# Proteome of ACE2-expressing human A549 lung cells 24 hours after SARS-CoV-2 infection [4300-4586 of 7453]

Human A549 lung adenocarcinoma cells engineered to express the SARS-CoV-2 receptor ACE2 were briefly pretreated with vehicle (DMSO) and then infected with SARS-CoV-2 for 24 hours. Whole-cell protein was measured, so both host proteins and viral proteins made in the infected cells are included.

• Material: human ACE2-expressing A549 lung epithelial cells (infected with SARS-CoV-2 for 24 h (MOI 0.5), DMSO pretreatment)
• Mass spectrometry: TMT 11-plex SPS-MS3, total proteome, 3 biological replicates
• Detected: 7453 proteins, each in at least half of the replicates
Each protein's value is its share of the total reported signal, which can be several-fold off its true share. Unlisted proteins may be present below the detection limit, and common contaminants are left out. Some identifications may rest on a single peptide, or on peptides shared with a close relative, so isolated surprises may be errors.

| gene | protein id | name | share (ppm) |
| --- | --- | --- | --- |
| MKRN2 | Q9H000 | E3 ubiquitin-protein ligase makorin-2 | 40 |
| ARK2N | Q96B23 | Protein ARK2N | 40 |
| ATPAF1 | Q5TC12 | ATP synthase mitochondrial F1 complex assembly factor 1 | 40 |
| RRP7A | Q9Y3A4 | Ribosomal RNA-processing protein 7 homolog A | 40 |
| CUTC | Q9NTM9 | Copper homeostasis protein cutC homolog | 40 |
| PRR12 | Q9ULL5 | Proline-rich protein 12 | 40 |
| PON3 | Q15166 | Serum paraoxonase/lactonase 3 | 40 |
| PTCD2 | Q8WV60 | Pentatricopeptide repeat-containing protein 2, mitochondrial | 40 |
| CHD7 | Q9P2D1 | Chromodomain-helicase-DNA-binding protein 7 | 40 |
| VKORC1 | Q9BQB6 | Vitamin K epoxide reductase complex subunit 1 | 40 |
| DPH2 | Q9BQC3 | 2-(3-amino-3-carboxypropyl)histidine synthase subunit 2 | 40 |
| KMT2A | Q03164 | Histone-lysine N-methyltransferase 2A | 39 |
| ZRSR2 | Q15696 | U2 small nuclear ribonucleoprotein auxiliary factor 35 kDa subunit-related protein 2 | 39 |
| COX19 | Q49B96 | Cytochrome c oxidase assembly protein COX19 | 39 |
| PDE4DIP | Q5VU43 | Myomegalin | 39 |
| CDCA8 | Q53HL2 | Borealin | 39 |
| DDX31 | Q9H8H2 | ATP-dependent DNA helicase DDX31 | 39 |
| STRIP2 | Q9ULQ0 | Striatin-interacting protein 2 | 39 |
| CHMP4C | Q96CF2 | Charged multivesicular body protein 4c | 39 |
| HMGA2 | P52926 | High mobility group protein HMGI-C | 39 |
| ARAP1 | Q96P48 | Arf-GAP with Rho-GAP domain, ANK repeat and PH domain-containing protein 1 | 39 |
| WDR13 | Q9H1Z4 | WD repeat-containing protein 13 | 39 |
| DDX55 | Q8NHQ9 | ATP-dependent RNA helicase DDX55 | 39 |
| TRAPPC12 | Q8WVT3 | Trafficking protein particle complex subunit 12 | 39 |
| SOX11 | P35716 | Transcription factor SOX-11 | 39 |
| PRSS23 | O95084 | Serine protease 23 | 39 |
| HLA-H | P01893 | Putative HLA class I histocompatibility antigen, alpha chain H | 39 |
| B4GAT1 | O43505 | Beta-1,4-glucuronyltransferase 1 | 39 |
| NDE1 | Q9NXR1 | Nuclear distribution protein nudE homolog 1 | 39 |
| MINPP1 | Q9UNW1 | Multiple inositol polyphosphate phosphatase 1 | 39 |
| UBXN6 | Q9BZV1 | UBX domain-containing protein 6 | 39 |
| FCHO1 | O14526 | F-BAR domain only protein 1 | 39 |
| MFSD10 | Q14728 | Major facilitator superfamily domain-containing protein 10 | 39 |
| NACC1 | Q96RE7 | Nucleus accumbens-associated protein 1 | 39 |
| GNL3L | Q9NVN8 | Guanine nucleotide-binding protein-like 3-like protein | 39 |
| SBF1 | O95248 | Myotubularin-related protein 5 | 39 |
| IBTK | Q9P2D0 | Inhibitor of Bruton tyrosine kinase | 39 |
| APOBEC3C | Q9NRW3 | DNA dC->dU-editing enzyme APOBEC-3C | 39 |
| ATP9A | O75110 | Probable phospholipid-transporting ATPase IIA | 39 |
| ACOX3 | O15254 | Peroxisomal acyl-coenzyme A oxidase 3 | 39 |
| CALB2 | P22676 | Calretinin | 39 |
| WWTR1 | Q9GZV5 | WW domain-containing transcription regulator protein 1 | 39 |
| POLR2M | P0CAP2 | DNA-directed RNA polymerase II subunit GRINL1A | 39 |
| IQSEC1 | Q6DN90 | IQ motif and SEC7 domain-containing protein 1 | 39 |
| DNAH9 | Q9NYC9 | Dynein axonemal heavy chain 9 | 39 |
| NEO1 | Q92859 | Neogenin | 39 |
| BOLA3 | Q53S33 | BolA-like protein 3 | 39 |
| PDZD11 | Q5EBL8 | PDZ domain-containing protein 11 | 39 |
| PLBD2 | Q8NHP8 | Putative phospholipase B-like 2 | 39 |
| MBD3 | O95983 | Methyl-CpG-binding domain protein 3 | 39 |
| PROSER2 | Q86WR7 | Proline and serine-rich protein 2 | 39 |
| RALBP1 | Q15311 | RalA-binding protein 1 | 39 |
| ACBD6 | Q9BR61 | Acyl-CoA-binding domain-containing protein 6 | 39 |
| WIPI2 | Q9Y4P8 | WD repeat domain phosphoinositide-interacting protein 2 | 39 |
| RIOK2 | Q9BVS4 | Serine/threonine-protein kinase RIO2 | 38 |
| SNF8 | Q96H20 | Vacuolar-sorting protein SNF8 | 38 |
| NUBPL | Q8TB37 | Iron-sulfur cluster transfer protein NUBPL | 38 |
| IGF2 | P01344 | Insulin-like growth factor 2 | 38 |
| IRAK4 | Q9NWZ3 | Interleukin-1 receptor-associated kinase 4 | 38 |
| ARHGEF28 | Q8N1W1 | Rho guanine nucleotide exchange factor 28 | 38 |
| CSGALNACT1 | Q8TDX6 | Chondroitin sulfate N-acetylgalactosaminyltransferase 1 | 38 |
| CLPTM1L | Q96KA5 | Lipid scramblase CLPTM1L | 38 |
| BCL2L13 | Q9BXK5 | Bcl-2-like protein 13 | 38 |
| RAB3D | O95716 | Ras-related protein Rab-3D | 38 |
| MLF2 | Q15773 | Myeloid leukemia factor 2 | 38 |
| CKMT1A | P12532 | Creatine kinase U-type, mitochondrial | 38 |
| NQO2 | P16083 | Ribosyldihydronicotinamide dehydrogenase [quinone] | 38 |
| GGNBP2 | Q9H3C7 | Gametogenetin-binding protein 2 | 38 |
| MIDEAS | Q6PJG2 | Mitotic deacetylase-associated SANT domain protein | 38 |
| CNOT7 | Q9UIV1 | CCR4-NOT transcription complex subunit 7 | 38 |
| NDUFAF4 | Q9P032 | NADH dehydrogenase [ubiquinone] 1 alpha subcomplex assembly factor 4 | 38 |
| POP7 | O75817 | Ribonuclease P protein subunit p20 | 38 |
| ARFRP1 | Q13795 | ADP-ribosylation factor-related protein 1 | 38 |
| PTPRK | Q15262 | Receptor-type tyrosine-protein phosphatase kappa | 38 |
| ASCC1 | Q8N9N2 | Activating signal cointegrator 1 complex subunit 1 | 38 |
| LDAH | Q9H6V9 | Lipid droplet-associated hydrolase | 38 |
| ARIH2 | O95376 | E3 ubiquitin-protein ligase ARIH2 | 38 |
| CHCHD2 | Q9Y6H1 | Coiled-coil-helix-coiled-coil-helix domain-containing protein 2 | 38 |
| MDN1 | Q9NU22 | Midasin | 38 |
| EMC10 | Q5UCC4 | ER membrane protein complex subunit 10 | 38 |
| CLCC1 | Q96S66 | Chloride channel CLIC-like protein 1 | 38 |
| FBXO3 | Q9UK99 | F-box only protein 3 | 38 |
| CISD3 | P0C7P0 | CDGSH iron-sulfur domain-containing protein 3, mitochondrial | 38 |
| CEP128 | Q6ZU80 | Centrosomal protein of 128 kDa | 38 |
| MTMR2 | Q13614 | Phosphatidylinositol-3,5-bisphosphate 3-phosphatase MTMR2 | 38 |
| PDCL3 | Q9H2J4 | Phosducin-like protein 3 | 38 |
| CHD2 | O14647 | Chromodomain-helicase-DNA-binding protein 2 | 38 |
| LAMTOR3 | Q9UHA4 | Ragulator complex protein LAMTOR3 | 38 |
| SAAL1 | Q96ER3 | Protein SAAL1 | 38 |
| MICOS10 | Q5TGZ0 | MICOS complex subunit MIC10 | 38 |
| H6PD | O95479 | GDH/6PGL endoplasmic bifunctional protein | 38 |
| GPATCH1 | Q9BRR8 | G patch domain-containing protein 1 | 38 |
| HTT | P42858 | Huntingtin | 38 |
| SMN1 | Q16637 | Survival motor neuron protein | 38 |
| UEVLD | Q8IX04 | Ubiquitin-conjugating enzyme E2 variant 3 | 38 |
| FUNDC2 | Q9BWH2 | FUN14 domain-containing protein 2 | 38 |
| RPL36AL | Q969Q0 | Ribosomal protein eL42-like | 38 |
| STXBP4 | Q6ZWJ1 | Syntaxin-binding protein 4 | 38 |
| MCEE | Q96PE7 | Methylmalonyl-CoA epimerase, mitochondrial | 37 |
| DR1 | Q01658 | Protein Dr1 | 37 |
| HYCC1 | Q9BYI3 | Hyccin | 37 |
| PLAUR | Q03405 | Urokinase plasminogen activator surface receptor | 37 |
| TADA3 | O75528 | Transcriptional adapter 3 | 37 |
| PRRC2A | P48634 | Protein PRRC2A | 37 |
| CERS2 | Q96G23 | Ceramide synthase 2 | 37 |
| SIRT5 | Q9NXA8 | NAD-dependent protein deacylase sirtuin-5, mitochondrial | 37 |
| SURF1 | Q15526 | Surfeit locus protein 1 | 37 |
| OCC1 | Q8TAD7 | Overexpressed in colon carcinoma 1 protein | 37 |
| CARD19 | Q96LW7 | Caspase recruitment domain-containing protein 19 | 37 |
| IRS2 | Q9Y4H2 | Insulin receptor substrate 2 | 37 |
| MT2A | P02795 | Metallothionein-2 | 37 |
| JUNB | P17275 | Transcription factor JunB | 37 |
| APOE | P02649 | Apolipoprotein E | 37 |
| TMEM209 | Q96SK2 | Transmembrane protein 209 | 37 |
| SS18 | Q15532 | Protein SSXT | 37 |
| TNFAIP8 | O95379 | Tumor necrosis factor alpha-induced protein 8 | 37 |
| MASTL | Q96GX5 | Serine/threonine-protein kinase greatwall | 37 |
| RHOF | Q9HBH0 | Rho-related GTP-binding protein RhoF | 37 |
| GPX4 | P36969 | Phospholipid hydroperoxide glutathione peroxidase GPX4 | 37 |
| SORT1 | Q99523 | Sortilin | 37 |
| INTS9 | Q9NV88 | Integrator complex subunit 9 | 37 |
| ADAM17 | P78536 | Disintegrin and metalloproteinase domain-containing protein 17 | 37 |
| USP28 | Q96RU2 | Ubiquitin carboxyl-terminal hydrolase 28 | 37 |
| OSBPL10 | Q9BXB5 | Oxysterol-binding protein-related protein 10 | 37 |
| FLCN | Q8NFG4 | Folliculin | 37 |
| OTUD4 | Q01804 | OTU domain-containing protein 4 | 37 |
| TMEM245 | Q9H330 | Transmembrane protein 245 | 37 |
| POLR3F | Q9H1D9 | DNA-directed RNA polymerase III subunit RPC6 | 37 |
| BMP2K | Q9NSY1 | BMP-2-inducible protein kinase | 37 |
| WRNIP1 | Q96S55 | ATPase WRNIP1 | 37 |
| GINS2 | Q9Y248 | DNA replication complex GINS protein PSF2 | 37 |
| AMACR | Q9UHK6 | Alpha-methylacyl-CoA racemase | 37 |
| ITGB8 | P26012 | Integrin beta-8 | 37 |
| TMEM30A | Q9NV96 | Cell cycle control protein 50A | 36 |
| SYT1 | P21579 | Synaptotagmin-1 | 36 |
| SCAI | Q8N9R8 | Protein SCAI | 36 |
| ARL2BP | Q9Y2Y0 | ADP-ribosylation factor-like protein 2-binding protein | 36 |
| PEG10 | Q86TG7 | Retrotransposon-derived protein PEG10 | 36 |
| MCM3AP | O60318 | Germinal-center associated nuclear protein | 36 |
| ECT2 | Q9H8V3 | Protein ECT2 | 36 |
| CTIF | O43310 | CBP80/20-dependent translation initiation factor | 36 |
| YIPF4 | Q9BSR8 | Protein YIPF4 | 36 |
| NIN | Q8N4C6 | Ninein | 36 |
| SPTY2D1 | Q68D10 | Protein SPT2 homolog | 36 |
| NCK2 | O43639 | Cytoplasmic protein NCK2 | 36 |
| AFF4 | Q9UHB7 | AF4/FMR2 family member 4 | 36 |
| UTP25 | Q68CQ4 | U3 small nucleolar RNA-associated protein 25 homolog | 36 |
| SLX9 | Q9NSI2 | Ribosome biogenesis protein SLX9 homolog | 36 |
| ZC3H7A | Q8IWR0 | Zinc finger CCCH domain-containing protein 7A | 36 |
| TYW1 | Q9NV66 | S-adenosyl-L-methionine-dependent tRNA 4-demethylwyosine synthase TYW1 | 36 |
| NIF3L1 | Q9GZT8 | NIF3-like protein 1 | 36 |
| BTAF1 | O14981 | TATA-binding protein-associated factor 172 | 36 |
| CC2D1B | Q5T0F9 | Coiled-coil and C2 domain-containing protein 1B | 36 |
| CDC34 | P49427 | Ubiquitin-conjugating enzyme E2 R1 | 36 |
| YBEY | P58557 | Endoribonuclease YbeY | 36 |
| BST1 | Q10588 | ADP-ribosyl cyclase/cyclic ADP-ribose hydrolase 2 | 36 |
| TARBP1 | Q13395 | tRNA (guanosine(18)-2'-O)-methyltransferase TARBP1 | 36 |
| EFR3A | Q14156 | Protein EFR3 homolog A | 36 |
| LYSMD2 | Q8IV50 | LysM and putative peptidoglycan-binding domain-containing protein 2 | 36 |
| CRYBG3 | Q68DQ2 | Very large A-kinase anchor protein | 36 |
| SLC26A6 | Q9BXS9 | Solute carrier family 26 member 6 | 36 |
| MADD | Q8WXG6 | MAP kinase-activating death domain protein | 36 |
| MRPL42 | Q9Y6G3 | Large ribosomal subunit protein mL42 | 35 |
| CASTOR2 | A6NHX0 | Cytosolic arginine sensor for mTORC1 subunit 2 | 35 |
| DYNC2H1 | Q8NCM8 | Cytoplasmic dynein 2 heavy chain 1 | 35 |
| CLIP4 | Q8N3C7 | CAP-Gly domain-containing linker protein 4 | 35 |
| TSPAN3 | O60637 | Tetraspanin-3 | 35 |
| HSDL1 | Q3SXM5 | Inactive hydroxysteroid dehydrogenase-like protein 1 | 35 |
| CCNB1 | P14635 | G2/mitotic-specific cyclin-B1 | 35 |
| LAMA2 | P24043 | Laminin subunit alpha-2 | 35 |
| THADA | Q6YHU6 | tRNA (32-2'-O)-methyltransferase regulator THADA | 35 |
| EHMT2 | Q96KQ7 | Histone-lysine N-methyltransferase EHMT2 | 35 |
| NCAPD3 | P42695 | Condensin-2 complex subunit D3 | 35 |
| MAPK8 | P45983 | Mitogen-activated protein kinase 8 | 35 |
| CTAGE8 | P0CG41 | cTAGE family member 8 | 35 |
| DNAAF2 | Q9NVR5 | Protein kintoun | 35 |
| INPP1 | P49441 | Inositol polyphosphate 1-phosphatase | 35 |
| PNKD | Q8N490 | Probable thioesterase PNKD | 35 |
| FRYL | O94915 | Protein furry homolog-like | 35 |
| ZMYND11 | Q15326 | Zinc finger MYND domain-containing protein 11 | 35 |
| NDUFS7 | O75251 | NADH dehydrogenase [ubiquinone] iron-sulfur protein 7, mitochondrial | 35 |
| DHRSX | Q8N5I4 | Polyprenol dehydrogenase | 35 |
| ABRACL | Q9P1F3 | Costars family protein ABRACL | 35 |
| TXNL4A | P83876 | Thioredoxin-like protein 4A | 35 |
| MRPL52 | Q86TS9 | Large ribosomal subunit protein mL52 | 35 |
| CENPE | Q02224 | Centromere-associated protein E | 35 |
| TUSC3 | Q13454 | Dolichyl-diphosphooligosaccharide--protein glycosyltransferase subunit TUSC3 | 35 |
| MCAM | P43121 | Cell surface glycoprotein MUC18 | 35 |
| DDA1 | Q9BW61 | DET1- and DDB1-associated protein 1 | 35 |
| WIZ | O95785 | Protein Wiz | 35 |
| PPP1CA | P62136 | Serine/threonine-protein phosphatase PP1-alpha catalytic subunit | 35 |
| BAG5 | Q9UL15 | BAG family molecular chaperone regulator 5 | 35 |
| PBLD | P30039 | Phenazine biosynthesis-like domain-containing protein | 35 |
| ANKRD26 | Q9UPS8 | Ankyrin repeat domain-containing protein 26 | 35 |
| COQ6 | Q9Y2Z9 | Ubiquinone biosynthesis monooxygenase COQ6, mitochondrial | 35 |
| TMEM14C | Q9P0S9 | Transmembrane protein 14C | 35 |
| ACTR1B | P42025 | Beta-centractin | 35 |
| TRIM4 | Q9C037 | E3 ubiquitin-protein ligase TRIM4 | 35 |
| ABCA13 | Q86UQ4 | ATP-binding cassette sub-family A member 13 | 35 |
| TLK1 | Q9UKI8 | Serine/threonine-protein kinase tousled-like 1 | 34 |
| FMNL1 | O95466 | Formin-like protein 1 | 34 |
| WDR48 | Q8TAF3 | WD repeat-containing protein 48 | 34 |
| RPF1 | Q9H9Y2 | Ribosome production factor 1 | 34 |
| GCA | P28676 | Grancalcin | 34 |
| WDR37 | Q9Y2I8 | WD repeat-containing protein 37 | 34 |
| TYSND1 | Q2T9J0 | Peroxisomal leader peptide-processing protease | 34 |
| TDP2 | O95551 | Tyrosyl-DNA phosphodiesterase 2 | 34 |
| RPP25 | Q9BUL9 | Ribonuclease P protein subunit p25 | 34 |
| GNB1 | P62873 | Guanine nucleotide-binding protein G(I)/G(S)/G(T) subunit beta-1 | 34 |
| CYP4F11 | Q9HBI6 | Cytochrome P450 4F11 | 34 |
| BRI3BP | Q8WY22 | BRI3-binding protein | 34 |
| HS2ST1 | Q7LGA3 | Heparan sulfate 2-O-sulfotransferase 1 | 34 |
| TJP3 | O95049 | Tight junction protein ZO-3 | 34 |
| SRCAP | Q6ZRS2 | Helicase SRCAP | 34 |
| GPATCH11 | Q8N954 | G patch domain-containing protein 11 | 34 |
| HMCES | Q96FZ2 | Abasic site processing protein HMCES | 34 |
| DLGAP5 | Q15398 | Disks large-associated protein 5 | 34 |
| PUM2 | Q8TB72 | Pumilio homolog 2 | 34 |
| ZNF316 | A6NFI3 | Zinc finger protein 316 | 34 |
| L1RE1 | Q9UN81 | LINE-1 retrotransposable element ORF1 protein | 34 |
| IL6ST | P40189 | Interleukin-6 receptor subunit beta | 34 |
| H3-3A | P84243 | Histone H3.3 | 34 |
| COA4 | Q9NYJ1 | Cytochrome c oxidase assembly factor 4 homolog, mitochondrial | 34 |
| MACROD1 | Q9BQ69 | ADP-ribose glycohydrolase MACROD1 | 34 |
| MRGBP | Q9NV56 | MRG/MORF4L-binding protein | 34 |
| DDX19A | Q9NUU7 | ATP-dependent RNA helicase DDX19A | 34 |
| ERGIC2 | Q96RQ1 | Endoplasmic reticulum-Golgi intermediate compartment protein 2 | 34 |
| GBP3 | Q9H0R5 | Guanylate-binding protein 3 | 34 |
| ZNF592 | Q92610 | Zinc finger protein 592 | 34 |
| TOP3A | Q13472 | DNA topoisomerase 3-alpha | 34 |
| ZC3H7B | Q9UGR2 | Zinc finger CCCH domain-containing protein 7B | 34 |
| KCTD21 | Q4G0X4 | BTB/POZ domain-containing protein KCTD21 | 34 |
| SLC16A7 | O60669 | Monocarboxylate transporter 2 | 34 |
| FBN2 | P35556 | Fibrillin-2 | 34 |
| TBXAS1 | P24557 | Thromboxane-A synthase | 34 |
| SLC20A1 | Q8WUM9 | Sodium-dependent phosphate transporter 1 | 34 |
| HLCS | P50747 | Biotin--protein ligase | 34 |
| KCMF1 | Q9P0J7 | E3 ubiquitin-protein ligase KCMF1 | 34 |
| TOM1 | O60784 | Target of Myb1 membrane trafficking protein | 34 |
| DNAH5 | Q8TE73 | Dynein axonemal heavy chain 5 | 33 |
| ATAD2 | Q6PL18 | ATPase family AAA domain-containing protein 2 | 33 |
| PALM | O75781 | Paralemmin-1 | 33 |
| LPIN2 | Q92539 | Phosphatidate phosphatase LPIN2 | 33 |
| LGALSL | Q3ZCW2 | Galectin-related protein | 33 |
| MRPL22 | Q9NWU5 | Large ribosomal subunit protein uL22m | 33 |
| RDH10 | Q8IZV5 | Retinol dehydrogenase 10 | 33 |
| ZNF318 | Q5VUA4 | Zinc finger protein 318 | 33 |
| CASP4 | P49662 | Caspase-4 | 33 |
| FCF1 | Q9Y324 | rRNA-processing protein FCF1 homolog | 33 |
| BIRC2 | Q13490 | Baculoviral IAP repeat-containing protein 2 | 33 |
| PDCL | Q13371 | Phosducin-like protein | 33 |
| HAUS7 | Q99871 | HAUS augmin-like complex subunit 7 | 33 |
| KDM2A | Q9Y2K7 | Lysine-specific demethylase 2A | 33 |
| GINM1 | Q9NU53 | Glycoprotein integral membrane protein 1 | 33 |
| BCKDK | O14874 | Branched-chain alpha-ketoacid dehydrogenase kinase | 33 |
| NXT2 | Q9NPJ8 | NTF2-related export protein 2 | 33 |
| ZNRF2 | Q8NHG8 | E3 ubiquitin-protein ligase ZNRF2 | 33 |
| NUDT3 | O95989 | Diphosphoinositol polyphosphate phosphohydrolase 1 | 33 |
| QTRT2 | Q9H974 | Queuine tRNA-ribosyltransferase accessory subunit 2 | 33 |
| NME2P1 | O60361 | Putative nucleoside diphosphate kinase | 33 |
| TCF20 | Q9UGU0 | Transcription factor 20 | 33 |
| DGKA | P23743 | Diacylglycerol kinase alpha | 33 |
| IMPA2 | O14732 | Inositol monophosphatase 2 | 33 |
| NDC1 | Q9BTX1 | Nucleoporin NDC1 | 33 |
| TRMT2A | Q8IZ69 | tRNA (uracil-5-)-methyltransferase homolog A | 33 |
| YTHDC2 | Q9H6S0 | 3'-5' RNA helicase YTHDC2 | 33 |
| TRIM5 | Q9C035 | Tripartite motif-containing protein 5 | 33 |
| PRKACA | P17612 | cAMP-dependent protein kinase catalytic subunit alpha | 33 |
| CCNH | P51946 | Cyclin-H | 33 |
| AHR | P35869 | Aryl hydrocarbon receptor | 33 |
| IFT88 | Q13099 | Intraflagellar transport protein 88 homolog | 33 |
| SMAD4 | Q13485 | Mothers against decapentaplegic homolog 4 | 33 |
| RAF1 | P04049 | RAF proto-oncogene serine/threonine-protein kinase | 33 |
| NOMO1 | Q15155 | BOS complex subunit NOMO1 | 33 |
| RIN1 | Q13671 | Ras and Rab interactor 1 | 32 |
| UBE2J1 | Q9Y385 | Ubiquitin-conjugating enzyme E2 J1 | 32 |
| RALGAPA1 | Q6GYQ0 | Ral GTPase-activating protein subunit alpha-1 | 32 |
| BIN3 | Q9NQY0 | Bridging integrator 3 | 32 |
| FBLN1 | P23142 | Fibulin-1 | 32 |
| AMIGO2 | Q86SJ2 | Amphoterin-induced protein 2 | 32 |
| CXCL1 | P09341 | Growth-regulated alpha protein | 32 |
| VPS26C | O14972 | Vacuolar protein sorting-associated protein 26C | 32 |
| DHX34 | Q14147 | Probable ATP-dependent RNA helicase DHX34 | 32 |
| GSKIP | Q9P0R6 | GSK3B-interacting protein | 32 |
| PIP4K2A | P48426 | Phosphatidylinositol 5-phosphate 4-kinase type-2 alpha | 32 |
| BRCA2 | P51587 | Breast cancer type 2 susceptibility protein | 32 |
| PHKG2 | P15735 | Phosphorylase b kinase gamma catalytic chain, liver/testis isoform | 32 |